**DR_0906 – DNA topoisomerase (ATP-hydrolyzing) (EC 5.99.1.3), Deinococcus radiodurans**

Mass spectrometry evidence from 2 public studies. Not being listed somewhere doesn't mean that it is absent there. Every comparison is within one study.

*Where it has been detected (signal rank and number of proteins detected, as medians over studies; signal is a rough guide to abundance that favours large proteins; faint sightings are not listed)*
- cultured cells [rank 110 of 1300 (2 studies, 93 to 140)]

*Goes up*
- Deinococcus radiodurans R1 cultures grown to exponential phase; 10 kGy ionizing radiation vs unirradiated, 1 h recovery: 2.6-fold (n=3)
- Deinococcus radiodurans R1 cultures grown to exponential phase; 10 kGy ionizing radiation vs unirradiated, 2 h recovery: 2.8-fold (n=3)
- Deinococcus radiodurans R1 cultures grown to exponential phase; 10 kGy ionizing radiation vs unirradiated, 4 h recovery: 2.7-fold (n=3)